# rnhB – Ribonuclease HII in Escherichia coli

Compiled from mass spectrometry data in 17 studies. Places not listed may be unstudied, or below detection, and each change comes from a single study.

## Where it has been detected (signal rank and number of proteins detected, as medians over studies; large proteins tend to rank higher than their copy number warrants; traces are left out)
cultured cells (Escherichia coli with Escherichia virus T7): no. 1100 of 2700 (1 study)
cultured cells: no. 1300 of 2300 (10 studies, middle half 1200 to 1500)
biofilm: no. 1800 of 2600 (1 study)

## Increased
45 min outgrowth vs stationary phase (0 min), in Escherichia coli K-12 cells growing in LB: quantified only in 45 min (n=2)
90 min outgrowth vs stationary phase (0 min), in Escherichia coli K-12 cells growing in LB: quantified only in 90 min (n=2)
lon E240K suppressor vs rnpA49 parent, both at 30 C, in Escherichia coli K-12 MG1655 cultures: 1.5x (n=2)
lon E240K suppressor vs rnpA49 parent, both at 40 C, in Escherichia coli K-12 MG1655 cultures: 2.1x (n=2)
5x rnpA49 amplification vs rnpA49 parent, both at 30 C, in Escherichia coli K-12 MG1655 cultures: 1.3x (n=2)
5x rnpA49 amplification vs rnpA49 parent, both at 40 C, in Escherichia coli K-12 MG1655 cultures: 1.8x (n=2)

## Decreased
carbon starvation (4 h in M9 salts without carbon) vs exponential growth in LB, in Escherichia coli K-12 cultures grown in LB: 10x (n=2)
exponential phase vs lag phase, in Escherichia coli K-12 DH5α cells grown in M9LB medium: 1.4x (n=3)
early stationary phase vs exponential phase, in Escherichia coli K-12 DH5α cells grown in M9LB medium: 2x (n=3)
nitroxoline-resistant mutant M7 vs wild type, in Escherichia coli ATCC 25922 grown to early stationary phase in Mueller-Hinton broth: 1.9x (n=4)
recA deletion vs wild type, both treated with ciprofloxacin, in Escherichia coli clinical isolate FI10 cultures in LB medium: 1.7x (n=6)